## Plasma membrane-enriched proteome of human IMR5 neuroblastoma cells [1-173 of 4500]

IMR5 is a MYCN-amplified human neuroblastoma cell line. Plasma membranes were enriched from homogenised cells by sucrose density-gradient ultracentrifugation before digestion and label-free mass spectrometry. The study aimed to identify cell surface proteins suitable as immunotherapy targets in this childhood cancer.

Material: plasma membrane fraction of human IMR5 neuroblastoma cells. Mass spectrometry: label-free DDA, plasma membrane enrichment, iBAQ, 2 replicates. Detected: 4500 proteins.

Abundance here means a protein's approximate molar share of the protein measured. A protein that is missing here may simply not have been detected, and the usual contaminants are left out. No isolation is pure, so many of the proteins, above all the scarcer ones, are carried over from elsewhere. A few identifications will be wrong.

| rank | symbol | protein | abundance (%) | detected in | known location |
| --- | --- | --- | --- | --- | --- |
| 1 | H4C1 | Histone H4 | 2.2 | 2/2 | nucleus and chromosome |
| 2 | ACTG1 | Actin, cytoplasmic 2 | 2.1 | 2/2 | cytoplasm and cytoskeleton |
| 3 | H2BC14/H2BC15/H2BC9/… | Histone H2B type 1-M | 1.6 | 2/2 | nucleus and chromosome |
| 4 | GNB1 | Guanine nucleotide-binding protein G(I)/G(S)/G(T) subunit beta-1 | 1.5 | 2/2 |  |
| 5 | H2AC7/H2AC14/H2AC12/… | Histone H2A type 1-D | 1.3 | 2/2 | nucleus and chromosome |
| 6 | TUBA1B | Tubulin alpha-1B chain | 1.1 | 2/2 | cytoplasm and cytoskeleton |
| 7 | ATP5F1B | ATP synthase F(1) complex subunit beta, mitochondrial | 1.1 | 2/2 | mitochondrion |
| 8 | BSG | Basigin | 0.75 | 2/2 | melanosome and cell membrane |
| 9 | PHB1 | Prohibitin 1 | 0.71 | 2/2 | mitochondrion and nucleus |
| 10 | GNG12 | Guanine nucleotide-binding protein G(I)/G(S)/G(O) subunit gamma-12 | 0.67 | 2/2 | cell membrane |
| 11 | HSPA5 | Endoplasmic reticulum chaperone BiP | 0.66 | 2/2 | endoplasmic reticulum and melanosome |
| 12 | TUBB2B | Tubulin beta-2B chain | 0.62 | 2/2 | cytoplasm and cytoskeleton |
| 13 | H3C1/H3-4 | Histone H3.1 | 0.6 | 2/2 | nucleus and chromosome |
| 14 | ATP5F1A | ATP synthase F(1) complex subunit alpha, mitochondrial | 0.55 | 2/2 | mitochondrion and cell membrane |
| 15 | HSP90AB1 | Heat shock protein HSP 90-beta | 0.53 | 2/2 | cytoplasm and melanosome |
| 16 | PDIA3 | Protein disulfide-isomerase A3 | 0.53 | 2/2 | endoplasmic reticulum and melanosome |
| 17 | NPM1 | Nucleophosmin | 0.51 | 2/2 | nucleus and nucleolus |
| 18 | CFL1 | Cofilin-1 | 0.49 | 2/2 | nucleus and cytoplasm |
| 19 | BASP1 | Brain acid soluble protein 1 | 0.49 | 2/2 | cell membrane and cell projection |
| 20 | ATP1A1 | Sodium/potassium-transporting ATPase subunit alpha-1 | 0.48 | 2/2 | cell membrane and basolateral cell membrane |
| 21 | SCAMP3 | Secretory carrier-associated membrane protein 3 | 0.48 | 2/2 | membrane |
| 22 | CALR | Calreticulin | 0.46 | 2/2 | endoplasmic reticulum and cytoplasm |
| 23 | H3-3A | Histone H3.3 | 0.46 | 1/2 | nucleus and chromosome |
| 24 | GNB2 | Guanine nucleotide-binding protein G(I)/G(S)/G(T) subunit beta-2 | 0.46 | 2/2 | cytoplasm and perinuclear region |
| 25 | HSP90B1 | Endoplasmin | 0.44 | 2/2 | endoplasmic reticulum and sarcoplasmic reticulum lumen |
| 26 | CANX | Calnexin | 0.44 | 2/2 | endoplasmic reticulum and mitochondrion |
| 27 | SLC16A1 | Monocarboxylate transporter 1 | 0.44 | 2/2 | cell membrane and basolateral cell membrane |
| 28 | ANTXR1 | Anthrax toxin receptor 1 | 0.44 | 2/2 | cell membrane and cell projection |
| 29 | PPIA | Peptidyl-prolyl cis-trans isomerase A | 0.43 | 2/2 | cytoplasm and secreted |
| 30 | FIS1 | Mitochondrial fission 1 protein | 0.42 | 2/2 | mitochondrion and peroxisome |
| 31 | SLC1A5 | Neutral amino acid transporter B(0) | 0.41 | 2/2 | cell membrane and melanosome |
| 32 | RAB7A | Ras-related protein Rab-7a | 0.4 | 2/2 | cytoplasmic vesicle and phagosome membrane |
| 33 | YWHAE | 14-3-3 protein epsilon | 0.39 | 2/2 | nucleus and cytoplasm |
| 34 | PPIB | Peptidyl-prolyl cis-trans isomerase B | 0.37 | 2/2 | virion and endoplasmic reticulum |
| 35 | CALM3/CALM2/CALM1 | Calmodulin-3 | 0.37 | 2/2 | cytoplasm and cytoskeleton |
| 36 | RAP1B/RAP1BL | Ras-related protein Rap-1b | 0.37 | 2/2 | cell membrane and cytoplasm |
| 37 | RPLP2 | Large ribosomal subunit protein P2 | 0.36 | 2/2 |  |
| 38 | PRDX1 | Peroxiredoxin-1 | 0.36 | 2/2 | cytoplasm and melanosome |
| 39 | GNAO1 | Guanine nucleotide-binding protein G(o) subunit alpha | 0.36 | 2/2 | cell membrane and membrane |
| 40 | ATP5MK | ATP synthase F(0) complex subunit k, mitochondrial | 0.35 | 2/2 | mitochondrion |
| 41 | VDAC1 | Non-selective voltage-gated ion channel VDAC1 | 0.35 | 2/2 | mitochondrion and cell membrane |
| 42 | CALU | Calumenin | 0.35 | 2/2 | endoplasmic reticulum and Golgi |
| 43 | RPLP1 | Large ribosomal subunit protein P1 | 0.34 | 2/2 |  |
| 44 | MARCKS | Myristoylated alanine-rich C-kinase substrate | 0.34 | 2/2 | cell membrane and cytoplasm |
| 45 | GNG5 | Guanine nucleotide-binding protein G(I)/G(S)/G(O) subunit gamma-5 | 0.34 | 2/2 | cell membrane |
| 46 | EEF1A1/EEF1A1P5 | Elongation factor 1-alpha 1 | 0.33 | 2/2 | cytoplasm and nucleus |
| 47 | RPL30 | Large ribosomal subunit protein eL30 | 0.33 | 2/2 | cytoplasm |
| 48 | CD81 | CD81 antigen | 0.33 | 2/2 | cell membrane and basolateral cell membrane |
| 49 | LAMTOR5 | Ragulator complex protein LAMTOR5 | 0.33 | 2/2 | lysosome and cytoplasm |
| 50 | PHB2 | Prohibitin-2 | 0.33 | 2/2 | mitochondrion and cytoplasm |
| 51 | RPL22 | Large ribosomal subunit protein eL22 | 0.32 | 2/2 | cytoplasm |
| 52 | GNAI2 | Guanine nucleotide-binding protein G(i) subunit alpha-2 | 0.32 | 2/2 | cytoplasm and cytoskeleton |
| 53 | CD9 | CD9 antigen | 0.31 | 2/2 | cell membrane and membrane |
| 54 | RPN2 | Dolichyl-diphosphooligosaccharide--protein glycosyltransferase subunit 2 | 0.3 | 2/2 | endoplasmic reticulum |
| 55 | GAPDH | Glyceraldehyde-3-phosphate dehydrogenase | 0.3 | 2/2 | cytoplasm and cytosol |
| 56 | ATP5PF | ATP synthase peripheral stalk subunit F6, mitochondrial | 0.29 | 2/2 | mitochondrion |
| 57 | GNAS | Guanine nucleotide-binding protein G(s) subunit alpha isoforms XLas | 0.29 | 2/2 | cell membrane and apical cell membrane |
| 58 | VDAC2 | Non-selective voltage-gated ion channel VDAC2 | 0.29 | 2/2 | mitochondrion and membrane |
| 59 | HSPA8 | Heat shock cognate 71 kDa protein | 0.29 | 2/2 | cytoplasm and melanosome |
| 60 | PDIA6 | Protein disulfide-isomerase A6 | 0.28 | 2/2 | endoplasmic reticulum and cell membrane |
| 61 | VAMP3 | Vesicle-associated membrane protein 3 | 0.27 | 2/2 | early endosome membrane and recycling endosome membrane |
| 62 | CNIH4 | Protein cornichon homolog 4 | 0.27 | 2/2 | membrane and endoplasmic reticulum |
| 63 | CYB5B | Cytochrome b5 type B | 0.27 | 2/2 | mitochondrion |
| 64 | RPL12 | Large ribosomal subunit protein uL11 | 0.27 | 2/2 | cytoplasm |
| 65 | ALDOA | Fructose-bisphosphate aldolase A | 0.27 | 2/2 | cytoplasm and myofibril |
| 66 | GNG4 | Guanine nucleotide-binding protein G(I)/G(S)/G(O) subunit gamma-4 | 0.26 | 2/2 | cell membrane |
| 67 | TUBB | Tubulin beta chain | 0.26 | 2/2 | cytoplasm and cytoskeleton |
| 68 | LRRC59 | Leucine-rich repeat-containing protein 59 | 0.26 | 2/2 | microsome membrane and endoplasmic reticulum |
| 69 | RPL18 | Large ribosomal subunit protein eL18 | 0.25 | 2/2 | cytoplasm and cytosol |
| 70 | RAB6A | Ras-related protein Rab-6A | 0.25 | 2/2 | Golgi and cytoplasmic vesicle |
| 71 | MARCKSL1 | MARCKS-related protein | 0.25 | 2/2 | cytoplasm and cytoskeleton |
| 72 | ATP5PO | ATP synthase peripheral stalk subunit OSCP, mitochondrial | 0.25 | 2/2 | mitochondrion |
| 73 | SCARB2 | Lysosome membrane protein 2 | 0.25 | 2/2 | lysosome |
| 74 | ATP1B3 | Sodium/potassium-transporting ATPase subunit beta-3 | 0.24 | 2/2 | apical cell membrane and basolateral cell membrane |
| 75 | RPS27A/UBB/UBC | Ubiquitin-ribosomal protein eS31 fusion protein | 0.24 | 2/2 | cytoplasm and nucleus |
| 76 | ENO1 | Alpha-enolase | 0.24 | 2/2 | cytoplasm and cell membrane |
| 77 | EEF1A2 | Elongation factor 1-alpha 2 | 0.24 | 2/2 | endoplasmic reticulum |
| 78 | RAC1 | Ras-related C3 botulinum toxin substrate 1 | 0.24 | 2/2 | cell membrane and melanosome |
| 79 | TMED10 | Transmembrane emp24 domain-containing protein 10 | 0.24 | 2/2 | endoplasmic reticulum and Golgi |
| 80 | SLC25A6 | ADP/ATP translocase 3 | 0.24 | 2/2 | mitochondrion and membrane |
| 81 | H1-2 | Histone H1.2 | 0.23 | 2/2 | nucleus and chromosome |
| 82 | LDHB | L-lactate dehydrogenase B chain | 0.23 | 2/2 | cytoplasm and mitochondrion |
| 83 | TM9SF3 | Transmembrane 9 superfamily member 3 | 0.23 | 2/2 | membrane |
| 84 | RPN1 | Dolichyl-diphosphooligosaccharide--protein glycosyltransferase subunit 1 | 0.23 | 2/2 | endoplasmic reticulum and melanosome |
| 85 | P4HB | Protein disulfide-isomerase | 0.23 | 2/2 | endoplasmic reticulum and melanosome |
| 86 | CYB5R3 | NADH-cytochrome b5 reductase 3 | 0.22 | 2/2 | endoplasmic reticulum and mitochondrion |
| 87 | VAPA | Vesicle-associated membrane protein-associated protein A | 0.22 | 2/2 | endoplasmic reticulum and cell membrane |
| 88 | RPL14 | Large ribosomal subunit protein eL14 | 0.22 | 2/2 | cytoplasm |
| 89 | RPL7A | Large ribosomal subunit protein eL8 | 0.21 | 2/2 | cytoplasm |
| 90 | GANAB | Neutral alpha-glucosidase AB | 0.21 | 2/2 | endoplasmic reticulum and Golgi |
| 91 | GALNT2 | Polypeptide N-acetylgalactosaminyltransferase 2 | 0.21 | 2/2 | Golgi and secreted |
| 92 | TOMM22 | Mitochondrial import receptor subunit TOM22 homolog | 0.21 | 2/2 | mitochondrion |
| 93 | ACTC1/ACTA1/ACTG2/… | Actin, alpha cardiac muscle 1 | 0.21 | 2/2 | cytoplasm and cytoskeleton |
| 94 | ATP5PD | ATP synthase peripheral stalk subunit d, mitochondrial | 0.21 | 2/2 | mitochondrion |
| 95 | TMED2 | Transmembrane emp24 domain-containing protein 2 | 0.21 | 2/2 | cytoplasmic vesicle membrane and cytoplasmic vesicle |
| 96 | PRKCSH | Glucosidase 2 subunit beta | 0.21 | 2/2 | endoplasmic reticulum |
| 97 | CHCHD2/CHCHD2P9 | Coiled-coil-helix-coiled-coil-helix domain-containing protein 2 | 0.2 | 2/2 | nucleus and mitochondrion |
| 98 | RPLP0/RPLP0P6 | Large ribosomal subunit protein uL10 | 0.2 | 2/2 | nucleus and cytoplasm |
| 99 | LAMTOR4 | Ragulator complex protein LAMTOR4 | 0.2 | 2/2 | lysosome |
| 100 | RPL4 | Large ribosomal subunit protein uL4 | 0.2 | 2/2 | cytoplasm |
| 101 | SLC2A1 | Solute carrier family 2, facilitated glucose transporter member 1 | 0.2 | 2/2 | cell membrane and melanosome |
| 102 | LMAN1 | Protein ERGIC-53 | 0.2 | 2/2 | endoplasmic reticulum and Golgi |
| 103 | RPL6 | Large ribosomal subunit protein eL6 | 0.19 | 2/2 | cytoplasm and cytosol |
| 104 | SCAMP1 | Secretory carrier-associated membrane protein 1 | 0.19 | 2/2 | Golgi and recycling endosome membrane |
| 105 | VAMP2 | Vesicle-associated membrane protein 2 | 0.19 | 2/2 | cytoplasmic vesicle and secretory vesicle |
| 106 | CYB5A | Cytochrome b5 | 0.19 | 2/2 | endoplasmic reticulum and microsome membrane |
| 107 | CTNNB1 | Catenin beta-1 | 0.19 | 2/2 | cytoplasm and nucleus |
| 108 | SLC25A3 | Solute carrier family 25 member 3 | 0.18 | 2/2 | mitochondrion |
| 109 | GNAI3 | Guanine nucleotide-binding protein G(i) subunit alpha-3 | 0.18 | 2/2 | cytoplasm and cell membrane |
| 110 | ATP2A2 | Sarcoplasmic/endoplasmic reticulum calcium ATPase 2 | 0.18 | 2/2 | endoplasmic reticulum and sarcoplasmic reticulum membrane |
| 111 | PFN1 | Profilin-1 | 0.18 | 2/2 | cytoplasm and cytoskeleton |
| 112 | GNB4 | Guanine nucleotide-binding protein subunit beta-4 | 0.18 | 2/2 |  |
| 113 | PKM | Pyruvate kinase PKM | 0.18 | 2/2 | cytoplasm and nucleus |
| 114 | NME2/NME2P1 | Nucleoside diphosphate kinase B | 0.18 | 2/2 | cytoplasm and cell projection |
| 115 | GFRA2 | GDNF family receptor alpha-2 | 0.18 | 2/2 | cell membrane |
| 116 | RAB10 | Ras-related protein Rab-10 | 0.17 | 2/2 | cytoplasmic vesicle membrane and Golgi |
| 117 | RCN1 | Reticulocalbin-1 | 0.17 | 2/2 | endoplasmic reticulum |
| 118 | LAMTOR1 | Ragulator complex protein LAMTOR1 | 0.17 | 2/2 | lysosome and late endosome membrane |
| 119 | ARL6IP5 | PRA1 family protein 3 | 0.17 | 2/2 | endoplasmic reticulum and cell membrane |
| 120 | RAB14 | Ras-related protein Rab-14 | 0.17 | 2/2 | recycling endosome and early endosome membrane |
| 121 | SUMO2 | Small ubiquitin-related modifier 2 | 0.17 | 2/2 | nucleus and pml body |
| 122 | UQCRC2 | Cytochrome b-c1 complex subunit 2, mitochondrial | 0.17 | 2/2 | mitochondrion |
| 123 | RPL27 | Large ribosomal subunit protein eL27 | 0.17 | 2/2 | cytoplasm and cytosol |
| 124 | RPS8 | Small ribosomal subunit protein eS8 | 0.17 | 2/2 | cytoplasm and membrane |
| 125 | H2AZ2/H2AZ1 | Histone H2A.V | 0.17 | 2/2 | nucleus and chromosome |
| 126 | ARL8B | ADP-ribosylation factor-like protein 8B | 0.17 | 2/2 | late endosome membrane and lysosome |
| 127 | HSP90AA1 | Heat shock protein HSP 90-alpha | 0.16 | 2/2 | nucleus and cytoplasm |
| 128 | SPCS1 | Signal peptidase complex subunit 1 | 0.16 | 2/2 | endoplasmic reticulum |
| 129 | DAD1 | Dolichyl-diphosphooligosaccharide--protein glycosyltransferase subunit DAD1 | 0.16 | 2/2 | endoplasmic reticulum |
| 130 | RPL23A | Large ribosomal subunit protein uL23 | 0.16 | 2/2 | cytoplasm and nucleus |
| 131 | COQ6 | Ubiquinone biosynthesis monooxygenase COQ6, mitochondrial | 0.16 | 2/2 | mitochondrion and Golgi |
| 132 | RPL10A | Large ribosomal subunit protein uL1 | 0.16 | 2/2 | cytoplasm |
| 133 | MTCH2 | Mitochondrial carrier homolog 2 | 0.16 | 2/2 | mitochondrion |
| 134 | SSR4 | Translocon-associated protein subunit delta | 0.16 | 2/2 | endoplasmic reticulum |
| 135 | MCFD2 | Multiple coagulation factor deficiency protein 2 | 0.16 | 2/2 | endoplasmic reticulum and Golgi |
| 136 | YWHAG | 14-3-3 protein gamma | 0.16 | 2/2 | cytoplasm and cytosol |
| 137 | UCHL1 | Ubiquitin carboxyl-terminal hydrolase isozyme L1 | 0.16 | 2/2 | cytoplasm and endoplasmic reticulum |
| 138 | YWHAZ | 14-3-3 protein zeta/delta | 0.16 | 2/2 | cytoplasm and melanosome |
| 139 | ATP5F1C | ATP synthase F(1) complex subunit gamma, mitochondrial | 0.16 | 2/2 | mitochondrion |
| 140 | CTNNA1 | Catenin alpha-1 | 0.15 | 2/2 | cytoplasm and cytoskeleton |
| 141 | RPL15 | Large ribosomal subunit protein eL15 | 0.15 | 2/2 | cytoplasm |
| 142 | ATP5F1D | ATP synthase F(1) complex subunit delta, mitochondrial | 0.15 | 2/2 | mitochondrion |
| 143 | SLC25A13 | Electrogenic aspartate/glutamate antiporter SLC25A13, mitochondrial | 0.15 | 2/2 | mitochondrion |
| 144 | VAPB | Vesicle-associated membrane protein-associated protein B/C | 0.15 | 2/2 | endoplasmic reticulum |
| 145 | ATP5MF | ATP synthase F(0) complex subunit f, mitochondrial | 0.14 | 2/2 | mitochondrion |
| 146 | PDIA4 | Protein disulfide-isomerase A4 | 0.14 | 2/2 | endoplasmic reticulum and melanosome |
| 147 | STMN1 | Stathmin | 0.14 | 2/2 | cytoplasm and cytoskeleton |
| 148 | ATP6V1B2 | V-type proton ATPase subunit B, brain isoform | 0.14 | 2/2 | apical cell membrane and melanosome |
| 149 | RAB2B | Ras-related protein Rab-2B | 0.14 | 2/2 | cell membrane and endoplasmic reticulum |
| 150 | RPL3 | Large ribosomal subunit protein uL3 | 0.14 | 2/2 | nucleus and nucleolus |
| 151 | RPL19 | Large ribosomal subunit protein eL19 | 0.14 | 2/2 | cytoplasm |
| 152 | RPL8 | Large ribosomal subunit protein uL2 | 0.14 | 2/2 | cytoplasm |
| 153 | RPL5 | Large ribosomal subunit protein uL18 | 0.14 | 2/2 | cytoplasm and nucleus |
| 154 | RAB2A | Ras-related protein Rab-2A | 0.14 | 2/2 | endoplasmic reticulum and melanosome |
| 155 | LDHA | L-lactate dehydrogenase A chain | 0.14 | 2/2 | cytoplasm |
| 156 | COMT | Catechol O-methyltransferase | 0.14 | 2/2 | cytoplasm and cell membrane |
| 157 | RPL7 | Large ribosomal subunit protein uL30 | 0.14 | 2/2 | cytoplasm |
| 158 | HRAS | GTPase HRas | 0.14 | 2/2 | cell membrane and Golgi |
| 159 | RAB11A | Ras-related protein Rab-11A | 0.14 | 2/2 | cell membrane and endosome membrane |
| 160 | PGAM1 | Phosphoglycerate mutase 1 | 0.14 | 2/2 |  |
| 161 | HSPD1 | 60 kDa heat shock protein, mitochondrial | 0.13 | 2/2 | mitochondrion |
| 162 | RPL27A | Large ribosomal subunit protein uL15 | 0.13 | 2/2 | cytoplasm |
| 163 | RAB35 | Ras-related protein Rab-35 | 0.13 | 2/2 | cell membrane and membrane |
| 164 | RAB1A | Ras-related protein Rab-1A | 0.13 | 2/2 | Golgi and endoplasmic reticulum |
| 165 | STX12 | Syntaxin-12 | 0.13 | 2/2 | endosome membrane and Golgi |
| 166 | YWHAQ | 14-3-3 protein theta | 0.13 | 2/2 | cytoplasm |
| 167 | SLC39A14 | Metal cation symporter ZIP14 | 0.13 | 2/2 | cell membrane and apical cell membrane |
| 168 | RPL9 | Large ribosomal subunit protein uL6 | 0.13 | 2/2 | cytoplasm |
| 169 | TM9SF2 | Transmembrane 9 superfamily member 2 | 0.13 | 2/2 | endosome membrane and Golgi |
| 170 | MXRA7 | Matrix-remodeling-associated protein 7 | 0.13 | 2/2 | membrane |
| 171 | UQCRH/UQCRHL | Cytochrome b-c1 complex subunit 6, mitochondrial | 0.13 | 2/2 | mitochondrion |
| 172 | DDOST | Dolichyl-diphosphooligosaccharide--protein glycosyltransferase 48 kDa subunit | 0.13 | 2/2 | endoplasmic reticulum |
| 173 | PSAP | Prosaposin | 0.13 | 2/2 | lysosome and secreted |

Surface and membrane proteins such as basigin, the monocarboxylate transporter SLC16A1, ANTXR1, CD81 and the amino acid transporter SLC1A5 appear near the top together with the neuronal membrane-associated proteins BASP1 and MARCKS. Histones lead the list, so nuclear material is carried into this enriched fraction.